**Metabolites of Candida albicans SC5314 cells exposed to low-dose micafungin (positive-mode LC-MS)**

Candida albicans SC5314 cells were grown on filters on RPMI-1640 agar at 37 °C containing micafungin at one-sixteenth of the strain's minimal inhibitory concentration. They were quenched at mid-logarithmic growth, and cell extracts were profiled by untargeted reversed-phase LC-MS in positive ion mode. Micafungin is an echinocandin that blocks β-1,3-glucan synthase, the enzyme that builds the main polymer of the fungal cell wall.

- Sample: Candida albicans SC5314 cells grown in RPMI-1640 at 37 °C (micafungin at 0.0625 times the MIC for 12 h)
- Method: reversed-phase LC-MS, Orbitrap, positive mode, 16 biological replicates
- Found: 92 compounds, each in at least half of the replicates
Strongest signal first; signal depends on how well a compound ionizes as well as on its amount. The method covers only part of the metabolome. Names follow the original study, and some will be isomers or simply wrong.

{"rank": 1, "compound": "Proline", "found in": "16/16"}
{"rank": 2, "compound": "Glutamine", "found in": "16/16"}
{"rank": 3, "compound": "Arginine", "found in": "16/16"}
{"rank": 4, "compound": "Isoleucine", "found in": "16/16"}
{"rank": 5, "compound": "Xylitol", "found in": "16/16"}
{"rank": 6, "compound": "Leucine", "found in": "16/16"}
{"rank": 7, "compound": "Valine", "found in": "16/16"}
{"rank": 8, "compound": "Tyrosine", "found in": "16/16"}
{"rank": 9, "compound": "Phenylalanine", "found in": "16/16"}
{"rank": 10, "compound": "5-Aminolevulinic acid", "found in": "16/16"}
{"rank": 11, "compound": "N-Acetylputrescine", "found in": "16/16"}
{"rank": 12, "compound": "beta-Alanine", "found in": "16/16"}
{"rank": 13, "compound": "Pyroglutamic acid", "found in": "16/16"}
{"rank": 14, "compound": "Tryptophan", "found in": "16/16"}
{"rank": 15, "compound": "GABA", "found in": "16/16"}
{"rank": 16, "compound": "Histidine", "found in": "16/16"}
{"rank": 17, "compound": "Methionine", "found in": "16/16"}
{"rank": 18, "compound": "3-Ureidopropionic acid", "found in": "16/16"}
{"rank": 19, "compound": "Asparagine", "found in": "16/16"}
{"rank": 20, "compound": "Glycerol", "found in": "16/16"}
{"rank": 21, "compound": "Betaine", "found in": "16/16"}
{"rank": 22, "compound": "Pyridoxine", "found in": "16/16"}
{"rank": 23, "compound": "Threonine", "found in": "16/16"}
{"rank": 24, "compound": "Mannose", "found in": "16/16"}
{"rank": 25, "compound": "Nicotinamide", "found in": "16/16"}
{"rank": 26, "compound": "Hypotaurine", "found in": "16/16"}
{"rank": 27, "compound": "Citrulline", "found in": "16/16"}
{"rank": 28, "compound": "Aspartic acid", "found in": "16/16"}
{"rank": 29, "compound": "Sucrose", "found in": "16/16"}
{"rank": 30, "compound": "Serine", "found in": "16/16"}
{"rank": 31, "compound": "Citric acid", "found in": "16/16"}
{"rank": 32, "compound": "Cysteine", "found in": "16/16"}
{"rank": 33, "compound": "Guanine", "found in": "16/16"}
{"rank": 34, "compound": "N-alpha-Acetyllysine", "found in": "16/16"}
{"rank": 35, "compound": "4-Guanidinobutanoic acid", "found in": "16/16"}
{"rank": 36, "compound": "Taurine", "found in": "16/16"}
{"rank": 37, "compound": "S-Adenosylmethionine", "found in": "16/16"}
{"rank": 38, "compound": "Nicotinic acid", "found in": "16/16"}
{"rank": 39, "compound": "2-Aminoadipic acid", "found in": "16/16"}
{"rank": 40, "compound": "N-Acetylglutamic acid", "found in": "16/16"}
{"rank": 41, "compound": "N6,N6,N6-Trimethyllysine", "found in": "16/16"}
{"rank": 42, "compound": "Nicotinamide mononucleotide", "found in": "16/16"}
{"rank": 43, "compound": "Guanosine", "found in": "16/16"}
{"rank": 44, "compound": "Phosphocholine", "found in": "16/16"}
{"rank": 45, "compound": "Arabinose", "found in": "16/16"}
{"rank": 46, "compound": "Histamine", "found in": "16/16"}
{"rank": 47, "compound": "AMP", "found in": "16/16"}
{"rank": 48, "compound": "Hypoxanthine", "found in": "16/16"}
{"rank": 49, "compound": "3-Aminoisobutyric acid", "found in": "16/16"}
{"rank": 50, "compound": "Adenosine", "found in": "16/16"}
{"rank": 51, "compound": "Glycine", "found in": "16/16"}
{"rank": 52, "compound": "3'-CMP", "found in": "16/16"}
{"rank": 53, "compound": "D-Malic acid", "found in": "16/16"}
{"rank": 54, "compound": "UDP", "found in": "16/16"}
{"rank": 55, "compound": "Adenine", "found in": "16/16"}
{"rank": 56, "compound": "Succinic acid", "found in": "16/16"}
{"rank": 57, "compound": "Pipecolic acid", "found in": "16/16"}
{"rank": 58, "compound": "Phosphoserine", "found in": "16/16"}
{"rank": 59, "compound": "Sarcosine", "found in": "16/16"}
{"rank": 60, "compound": "Carnitine", "found in": "16/16"}
{"rank": 61, "compound": "Isocitric acid", "found in": "16/16"}
{"rank": 62, "compound": "Allothreonine", "found in": "16/16"}
{"rank": 63, "compound": "Glucosamine", "found in": "16/16"}
{"rank": 64, "compound": "NAD+", "found in": "16/16"}
{"rank": 65, "compound": "Methylhistidine", "found in": "16/16"}
{"rank": 66, "compound": "Cytosine", "found in": "16/16"}
{"rank": 67, "compound": "UMP", "found in": "16/16"}
{"rank": 68, "compound": "Uracil", "found in": "16/16"}
{"rank": 69, "compound": "Cystathionine", "found in": "16/16"}
{"rank": 70, "compound": "Histidinol", "found in": "16/16"}
{"rank": 71, "compound": "Glycerol 3-phosphate", "found in": "16/16"}
{"rank": 72, "compound": "4-Acetamidobutanoic acid", "found in": "16/16"}
{"rank": 73, "compound": "ADP", "found in": "16/16"}
{"rank": 74, "compound": "Uridine", "found in": "16/16"}
{"rank": 75, "compound": "Dihydroorotic acid", "found in": "16/16"}
{"rank": 76, "compound": "N-Acetylalanine", "found in": "16/16"}
{"rank": 77, "compound": "CMP", "found in": "16/16"}
{"rank": 78, "compound": "Imidazoleacetic acid", "found in": "16/16"}
{"rank": 79, "compound": "Glucose 6-phosphate", "found in": "16/16"}
{"rank": 80, "compound": "trans-Cinnamic acid", "found in": "16/16"}
{"rank": 81, "compound": "Allantoin", "found in": "16/16"}
{"rank": 82, "compound": "Cytidine", "found in": "16/16"}
{"rank": 83, "compound": "2',3'-Cyclic CMP", "found in": "16/16"}
{"rank": 84, "compound": "Diethanolamine", "found in": "16/16"}
{"rank": 85, "compound": "Thymine", "found in": "16/16"}
{"rank": 86, "compound": "Urocanic acid", "found in": "16/16"}
{"rank": 87, "compound": "2-Aminophenol", "found in": "16/16"}
{"rank": 88, "compound": "N-Acetylleucine", "found in": "16/16"}
{"rank": 89, "compound": "3-Amino-5-hydroxybenzoic acid", "found in": "16/16"}
{"rank": 90, "compound": "Uric acid", "found in": "16/16"}
{"rank": 91, "compound": "3-Hydroxy-3-methylglutaric acid", "found in": "16/16"}
{"rank": 92, "compound": "3-Methyladenine", "found in": "15/16"}

Free amino acids lead the list, especially proline, glutamine, arginine and the branched-chain amino acids. RPMI-1640 supplies many amino acids and vitamins, so carry-over from the growth medium may add to some signals. Signal intensity in electrospray depends strongly on the compound, so ranks do not directly reflect relative amounts.